# Gbp2, Guanylate-binding protein 2 in Rattus norvegicus

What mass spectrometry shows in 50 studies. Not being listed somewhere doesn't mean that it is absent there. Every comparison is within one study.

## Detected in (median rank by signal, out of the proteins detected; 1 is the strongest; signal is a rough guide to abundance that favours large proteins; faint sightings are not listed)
- spleen; #580 of 2600 (1 study)
- C6 cells; #330 of 770 (1 study)
- neurointermediate lobe of pituitary; #1100 of 7400 (2 studies)
- NR8383 cells; #1100 of 3700 (2 studies, 800 to 1300)
- Sertoli cells; #1200 of 4400 (1 study)
- biotube graft; #740 of 1600 (1 study)
- lung; #1400 of 5100 (3 studies, 870 to 1400)
- right atrium; #1500 of 5700 (1 study)
- left ventricle; #1500 of 5400 (1 study)
- left atrium; #1600 of 5600 (1 study)
- cardiomyocytes; #1400 of 4200 (2 studies, 730 to 2100)
- right ventricle; #1600 of 5300 (1 study)
- cultured neuronal cells; #1900 of 6300 (1 study)
- NR8383 macrophages; #890 of 1300 (1 study)
- oligodendrocyte precursor cells; #1500 of 3400 (1 study)
- thymus; #1600 of 3800 (1 study)
- R28 cells; #1700 of 4200 (1 study)
- PC12 cells; #1200 of 1900 (1 study)
- heart; #2000 of 4600 (5 studies, 990 to 3400)
- liver; #1700 of 3500 (5 studies, 1200 to 3400)
- ovary; #1500 of 2400 (1 study)
- glomerulus; #2500 of 6200 (1 study)
- heart left ventricle; #1900 of 3300 (4 studies, 380 to 2400)
- astrocytes; #2200 of 3700 (1 study)
- kidney; #2900 of 6200 (4 studies, 2000 to 4000)
- lateral septum; #2500 of 3800 (1 study)
- spermatids; #2700 of 4200 (1 study)
- prostate; #2700 of 3900 (1 study)
- kidney tubules; #3600 of 5900 (1 study)
- spinal cord; #4200 of 6200 (3 studies, 2900 to 4900)
- frontal cortex; #4600 of 6700 (1 study)

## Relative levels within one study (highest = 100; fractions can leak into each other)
- spleen 100, lung 60, heart 13, kidney 11, down to skeletal muscle 5
- lung 100, kidney 37, skeletal muscle 32, testis 13

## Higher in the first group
- hypoxia-ischemia with placebo vs sham surgery [right brain hemisphere of postnatal day 7 Wistar rat pups]: 1.7-fold (n=12)
- MCAO with 7 days reperfusion vs sham [right cerebral cortex of adult rats]: 2.1-fold (n=4)
- MCAO with 14 days reperfusion vs sham [right cerebral cortex of adult rats]: 4.1-fold (n=4)
- Pumilio2 knockdown vs control shRNA [cultured cortical neurons of rat]: 3.3-fold (n=4)
- LPS-induced septic shock vs saline control [left ventricle of heart of adult male Wistar rats]: 1.8-fold (n=6)
- NHE6 knockout vs wild type [hippocampus of young (1.5-month-old) male rats]: 1.5-fold (n=7)
- NHE6 knockout vs wild type [hippocampus of 8.5-month-old male rats]: 3-fold (n=7)
- Tbx18 transduction vs GFP transduction [neonatal rat ventricular myocytes in culture]: 2.1-fold (n=5)
- 5 µg/ml Poly(I:C) vs untreated [rat NR8383 alveolar macrophage cells]: 5.5-fold (n=3)
- 10 µg/ml Poly(I:C) vs untreated [rat NR8383 alveolar macrophage cells]: 5.5-fold (n=3)
- 15 µg/ml Poly(I:C) vs untreated [rat NR8383 alveolar macrophage cells]: 5.5-fold (n=3)
- ATG5 knockout vs wild type [rat PC12 cells (total cell lysate)]: 4.4-fold (n=3)
- 3D spheroid culture vs 2D monolayer culture [primary cells from DMBA-induced mammary tumours of female Wistar rats, expanded in culture]: 1.9-fold (n=5)

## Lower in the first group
- ZSF1 obese HFpEF vs WKY control [liver of rats]: 1.6-fold (n=5)
- dexamethasone vs untreated, both at 24 h [primary liver sinusoidal endothelial cells from male Sprague Dawley rats, cultured on collagen]: 2.7-fold (n=3)
- dexamethasone plus IL-1β vs IL-1β alone, at 24 h [primary liver sinusoidal endothelial cells from male Sprague Dawley rats, cultured on collagen]: 2.6-fold (n=3)

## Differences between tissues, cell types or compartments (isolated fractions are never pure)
- kidney vs lung [Rattus norvegicus]: 4.9-fold lower (n=8, technical repeats)
- tubules vs glomeruli, after ex vivo perifusion [Rattus norvegicus]: 2.6-fold lower (n=3)
- lung vs kidney [Rattus norvegicus]: 2.5-fold higher (n=4)
- testis vs kidney [Rattus norvegicus]: 2.8-fold lower (n=4)